Eloc (Elongin-C), Mus musculus (entries 1 to 200 of 401)

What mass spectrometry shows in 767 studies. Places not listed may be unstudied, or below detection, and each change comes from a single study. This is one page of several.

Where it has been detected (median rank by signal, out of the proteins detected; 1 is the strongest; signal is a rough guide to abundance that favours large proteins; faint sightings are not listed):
- oocytes and preimplantation embryos | #45 of 2600 (1 study)
- pancreatic cancer organoids | #130 of 5100 (1 study)
- late 2-cell embryo | #150 of 5200 (2 studies, 130 to 170)
- late 1-cell embryo | #150 of 5200 (2 studies, 140 to 160)
- MII oocytes | #140 of 3800 (4 studies, 120 to 440)
- full-grown oocytes | #140 of 3200 (2 studies, 140 to 150)
- 1-cell embryo | #140 of 2000 (2 studies, 110 to 160)
- oocytes | #140 of 2000 (9 studies, middle half 92 to 510)
- metaphase II oocytes | #140 of 1600 (1 study)
- pancreatic cancer cells | #290 of 7100 (1 study)
- 2-cell embryo | #160 of 1800 (2 studies, 140 to 170)
- round spermatids | #300 of 6100 (2 studies, 210 to 400)
- lung adenocarcinoma cells | #290 of 5500 (1 study)
- 4-cell embryo | #170 of 1700 (4 studies, 150 to 260)
- mini-oocytes | #330 of 6000 (1 study)
- 8-cell embryo | #190 of 1900 (4 studies, 150 to 230)
- calvarial osteoblasts | #340 of 4800 (1 study)
- morula | #270 of 2400 (4 studies, 160 to 320)
- spermatocytes | #480 of 7000 (1 study)
- hematopoietic progenitor cells | #470 of 6600 (1 study)
- pluripotent stem cells | #520 of 7000 (1 study)
- cortical projection neurons | #240 of 1400 (1 study)
- small cell lung cancer cells | #490 of 5700 (1 study)
- pre-B cells | #370 of 3000 (2 studies, 250 to 480)
- Hoxb8 progenitor cells | #470 of 4800 (1 study)
- brain endothelial cells | #470 of 4300 (5 studies, 400 to 1200)
- embryo | #530 of 5400 (2 studies, 160 to 900)
- Hepa 1-6 cells | #640 of 7800 (1 study)
- CGR8 cells | #580 of 6000 (1 study)
- BMA3.1A7 cells | #560 of 5500 (1 study)
- extensor digitorum longus muscle | #450 of 3400 (2 studies, 390 to 500)
- GT1-7 cells | #470 of 3700 (1 study)
- renal proximal tubule cells | #360 of 2000 (1 study)
- IMG microglial cells | #700 of 7700 (2 studies, 520 to 890)
- blastocyst | #520 of 4200 (5 studies, 340 to 810)
- BV-2 cells | #650 of 6000 (5 studies, 380 to 1200)
- posterior presomitic mesoderm | #750 of 7400 (1 study)
- anterior presomitic mesoderm | #760 of 7500 (1 study)
- splenic red pulp macrophages | #710 of 6400 (1 study)
- frontal cortex | #580 of 4200 (3 studies, 420 to 1300)
- mIMCD-3 cells | #630 of 5100 (2 studies, 320 to 940)
- pericytes | #630 of 5000 (1 study)
- prostate | #500 of 3100 (2 studies, 460 to 540)
- CD4+ T cells | #700 of 6100 (9 studies, middle half 610 to 930)
- C2C12 cells | #700 of 6100 (2 studies, 650 to 750)
- somites | #780 of 7500 (1 study)
- germinal vesicle oocytes | #560 of 3800 (2 studies, 180 to 930)
- Th2 cells | #770 of 7200 (2 studies, 630 to 900)
- peripheral nerve | #500 of 2900 (1 study)
- cardiac outflow tract | #730 of 6200 (1 study)
- bone marrow inflammatory monocytes | #780 of 6700 (1 study)
- blood progenitor cells | #870 of 8300 (1 study)
- C2C12 myotubes | #590 of 3700 (4 studies, 220 to 1100)
- preosteoclasts | #720 of 5600 (1 study)
- gastrocnemius muscle | #510 of 2700 (7 studies, 320 to 1200)
- neural stem cells | #630 of 4000 (3 studies, 510 to 680)
- activated T cells | #470 of 2300 (1 study)
- rectus femoris muscle | #520 of 2700 (1 study)
- peritoneal macrophages | #830 of 6800 (1 study)
- ovary | #840 of 6900 (2 studies, 570 to 1100)
- cortico-hippocampal neurons | #620 of 3800 (1 study)
- Pfa1 cells | #650 of 4100 (1 study)
- middle cerebral artery | #340 of 1100 (1 study)
- LM3 cells | #780 of 5800 (1 study)
- hippocampal CA pyramidal cell layer | #640 of 3800 (1 study)
- neuroblastoma tumor | #950 of 8200 (2 studies, 910 to 1000)
- MEF cells | #760 of 5100 (1 study)
- spleen T cells | #610 of 3300 (1 study)
- Neuro-2a cells | #780 of 5200 (4 studies, 390 to 1100)
- hepatoma cells | #1000 of 8600 (1 study)
- γδT17 cells | #850 of 6100 (1 study)
- MutuDC cells | #880 of 6400 (1 study)
- immortalized bone marrow-derived macrophages | #740 of 4400 (5 studies, 480 to 790)
- J774A.1 cells | #860 of 5900 (1 study)
- quadriceps muscle | #620 of 3100 (3 studies, 180 to 1200)
- dorsal root ganglion | #1000 of 7900 (3 studies, 710 to 3000)
- NCU10K cells | #680 of 3600 (1 study)
- spinal cord macrophages | #1100 of 8400 (1 study)
- retinal progenitor cells | #800 of 4700 (1 study)
- cortical neurons | #840 of 5200 (8 studies, middle half 660 to 1100)
- spermatogonia | #900 of 5900 (2 studies, 390 to 1400)
- dentate gyrus granule cell layer | #710 of 3700 (1 study)
- astrocytes | #960 of 6800 (2 studies, 880 to 1000)
- MPC3 cells | #590 of 2500 (1 study)
- adipose tissue | #940 of 6500 (1 study)
- testis | #870 of 5500 (8 studies, middle half 330 to 1300)
- embryonic fibroblasts | #820 of 4800 (26 studies, middle half 650 to 1400)
- right atrium | #870 of 5500 (1 study)
- Hoxb8-derived macrophages | #770 of 4300 (1 study)
- RAW264.7 cells (Mus musculus with Streptococcus suis) | #630 of 2800 (1 study)
- Hoxb8-derived neutrophils | #740 of 3900 (1 study)
- AML cells | #900 of 5600 (1 study)
- left ventricle | #830 of 4700 (6 studies, 580 to 1300)
- thymus | #1100 of 7800 (3 studies, 600 to 1400)
- neocortex | #870 of 5100 (1 study)
- bEnd.3 cells | #890 of 5300 (2 studies, 850 to 920)
- embryonic cerebral cortex | #950 of 6200 (2 studies, 400 to 1500)
- primary neurons | #1200 of 9200 (1 study)
- monocytic MDSCs | #530 of 1900 (1 study)
- liver sinusoidal endothelial cells | #1000 of 6500 (1 study)
- left atrium | #920 of 5500 (1 study)
- CD8+ T cells | #1000 of 6500 (15 studies, middle half 730 to 1300)
- embryonic stem cells | #890 of 5000 (24 studies, middle half 720 to 980)
- leukemia stem cells | #990 of 6100 (2 studies, 580 to 1400)
- right ventricle | #880 of 4800 (4 studies, 730 to 1400)
- lens | #700 of 3100 (2 studies, 590 to 820)
- microglia | #980 of 6000 (9 studies, middle half 770 to 1300)
- natural killer cells | #880 of 4600 (1 study)
- neural progenitor cells | #880 of 4600 (2 studies, 530 to 1200)
- bone marrow pro/pre-B cells | #830 of 4200 (1 study)
- midbrain | #930 of 5100 (1 study)
- C2C12 myoblasts | #540 of 1700 (1 study)
- kidney medullary cells | #850 of 4200 (1 study)
- primary myoblasts | #930 of 5000 (2 studies, 720 to 1100)
- cerebellum | #890 of 4500 (10 studies, middle half 670 to 980)
- soleus muscle | #860 of 4200 (7 studies, 580 to 2400)
- Paneth cells (Mus musculus with Salmonella enterica) | #900 of 4600 (1 study)
- RAW264.7 cells | #950 of 5100 (4 studies, 750 to 1400)
- skin fibroblasts | #980 of 5400 (1 study)
- 3T3-L1 adipocytes | #730 of 3000 (1 study)
- sciatic nerve | #990 of 5500 (6 studies, 750 to 1400)
- RIL-175 cells | #590 of 1900 (1 study)
- neural retina | #1100 of 6200 (2 studies, 1000 to 1200)
- Paneth cells | #930 of 4600 (1 study)
- head | #1000 of 5800 (1 study)
- peritoneal exudate cells | #950 of 4700 (1 study)
- diaphragm | #1100 of 6100 (1 study)
- glomeruli | #1400 of 9700 (1 study)
- cytotoxic T cells | #1100 of 6600 (5 studies, 840 to 1500)
- paw skin | #1200 of 6900 (2 studies, 840 to 1500)
- tibialis anterior muscle | #630 of 1900 (4 studies, 400 to 2000)
- cerebral cortex | #1000 of 4800 (14 studies, middle half 760 to 1400)
- iKras PDAC cells | #1000 of 5100 (1 study)
- granulosa cells | #820 of 3200 (1 study)
- circle of Willis | #920 of 4000 (1 study)
- brainstem | #1000 of 5000 (2 studies, 470 to 1600)
- striatum | #1000 of 4900 (10 studies, middle half 910 to 1500)
- MIN6 cells | #1100 of 5600 (2 studies, 740 to 1500)
- spleen | #1200 of 6600 (11 studies, middle half 1100 to 1800)
- hypothalamus | #930 of 3900 (9 studies, middle half 770 to 1000)
- skeletal muscle | #880 of 3500 (14 studies, middle half 830 to 1100)
- marginal zone B cells | #1100 of 4900 (1 study)
- splenic marginal zone B cells | #1100 of 4900 (1 study)
- corpus callosum | #1100 of 5100 (2 studies, 460 to 1700)
- naive CD4+ T cells | #850 of 3100 (1 study)
- bone marrow-derived macrophages (Mus musculus with Mycobacterium avium) | #710 of 2100 (1 study)
- NIH-3T3 cells | #1000 of 4300 (9 studies, middle half 660 to 1200)
- mast cells | #1300 of 6600 (1 study)
- cortical astrocytes | #550 of 1200 (1 study)
- AML12 cells | #1000 of 4100 (3 studies, 490 to 1400)
- cecum | #1000 of 4200 (1 study)
- inhibitory forebrain neurons | #980 of 3800 (1 study)
- Ba/F3 cells | #1100 of 4900 (3 studies, 700 to 1200)
- peritoneal mast cells | #1100 of 4700 (1 study)
- stomach | #1400 of 7700 (3 studies, 1400 to 1600)
- Th17 cells | #900 of 3100 (1 study)
- activated splenocytes | #1200 of 5000 (1 study)
- forearm bone | #1300 of 6400 (1 study)
- heart left ventricle | #880 of 2900 (5 studies, 650 to 1200)
- hippocampus | #1100 of 4300 (40 studies, middle half 830 to 1500)
- pancreatic epithelial cells | #1200 of 5400 (1 study)
- bone marrow neutrophils | #1100 of 4000 (3 studies, 880 to 2200)
- large intestine | #1400 of 7300 (1 study)
- gonadal white adipocytes | #1500 of 7600 (1 study)
- flexor digitorum brevis muscle | #690 of 1700 (1 study)
- colonic mucus | #660 of 1500 (1 study)
- cultured microglia | #1400 of 7000 (1 study)
- bone marrow-derived macrophages | #1000 of 3600 (13 studies, middle half 670 to 1400)
- femur | #1400 of 6200 (1 study)
- liver-recruited macrophages | #1200 of 4600 (1 study)
- epididymal white adipose tissue | #1200 of 4800 (5 studies, 640 to 1400)
- hematopoietic stem cells | #1300 of 5100 (2 studies, 840 to 1700)
- gonadal adipose tissue | #1400 of 6400 (1 study)
- fibroblasts | #1400 of 6400 (2 studies, 1000 to 1800)
- mixed forebrain culture | #1000 of 3300 (1 study)
- intestine | #1500 of 7600 (3 studies, 1000 to 1600)
- muscle satellite cells | #920 of 2700 (1 study)
- Y1 cells | #1000 of 3400 (1 study)
- heart | #1100 of 3700 (32 studies, middle half 790 to 1400)
- bone marrow monocytes | #1100 of 4100 (1 study)
- muscle stem cells | #1400 of 5900 (2 studies, 880 to 1900)
- pancreatic beta cells | #930 of 2700 (2 studies, 330 to 1500)
- cortical cultures | #1200 of 4200 (1 study)
- T-cell blasts | #1200 of 4100 (1 study)
- bone marrow | #1200 of 4400 (4 studies, 890 to 1400)
- ventral tegmental area | #1000 of 3200 (1 study)
- kidney | #1300 of 5200 (20 studies, middle half 1100 to 1700)
- dorsal root ganglion macrophages | #780 of 1900 (1 study)
- motor cortex | #830 of 2100 (1 study)
- pancreas | #1600 of 7400 (2 studies, 1400 to 1700)
- sperm | #1200 of 4200 (3 studies, 830 to 1200)
- intestinal epithelial cells | #1600 of 7300 (1 study)
- hippocampal graft (Homo sapiens with Mus musculus) | #1600 of 7600 (1 study)
- macrophages | #1400 of 5500 (2 studies, 800 to 2000)
- subcutaneous adipose tissue | #1500 of 6200 (2 studies, 1200 to 1800)
- Hoxb8-FL cells | #950 of 2600 (1 study)
- cortical cultures (Mus musculus with Human alphaherpesvirus 1) | #1200 of 4100 (1 study)
- T cells | #1500 of 6100 (3 studies, 850 to 2300)
- bone marrow-derived dendritic cells (Mus musculus with Murine coronavirus) | #950 of 2600 (1 study)
- alveolar macrophages | #1200 of 4000 (1 study)